**CHLRE_14g619133v5 (Succinate dehydrogenase [ubiquinone] flavoprotein subunit, mitochondrial), Chlamydomonas reinhardtii**

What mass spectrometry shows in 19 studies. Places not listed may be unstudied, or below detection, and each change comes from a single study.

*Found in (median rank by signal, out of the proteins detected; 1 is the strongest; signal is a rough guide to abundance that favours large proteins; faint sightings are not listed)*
  cultured cells [rank 290 of 2700 (15 studies, middle half 230 to 430)]

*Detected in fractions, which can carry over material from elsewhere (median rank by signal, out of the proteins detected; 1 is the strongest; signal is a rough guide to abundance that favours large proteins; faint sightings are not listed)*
  cultured cells, thylakoid membranes [rank 73 of 1300 (1 study)]
  cultured cells, thylakoids [rank 180 of 2200 (1 study)]
  cultured cells, membranes [rank 170 of 1800 (1 study)]
  thylakoids, BN-PAGE gel region [rank 170 of 820 (1 study)]
  cilia [rank 210 of 1100 (1 study)]

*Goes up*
  very low CO2 (24 h) vs high CO2, in wild type, in Chlamydomonas reinhardtii CC-4349 cells grown photoautotrophically: 1.6× (n=6)